BZIP30 (bZIP transcription factor 30) in Arabidopsis thaliana

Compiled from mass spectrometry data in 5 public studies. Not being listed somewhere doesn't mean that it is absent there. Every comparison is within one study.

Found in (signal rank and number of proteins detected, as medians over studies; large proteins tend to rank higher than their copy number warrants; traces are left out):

seedling — #2900 of 6100 (3 studies, 2300 to 4300)
cell suspension culture — #2900 of 4800 (1 study)

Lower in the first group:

24 h white light vs 0 h (etiolated) — whole seedlings of Arabidopsis thaliana Col-0 grown 3 days in the dark — 1.9-fold (n=3)
48 h white light vs 0 h (etiolated) — whole seedlings of Arabidopsis thaliana Col-0 grown 3 days in the dark — 2.3-fold (n=3)
72 h white light vs 0 h (etiolated) — whole seedlings of Arabidopsis thaliana Col-0 grown 3 days in the dark — 2.3-fold (n=3)
96 h white light vs 0 h (etiolated) — whole seedlings of Arabidopsis thaliana Col-0 grown 3 days in the dark — 1.8-fold (n=3)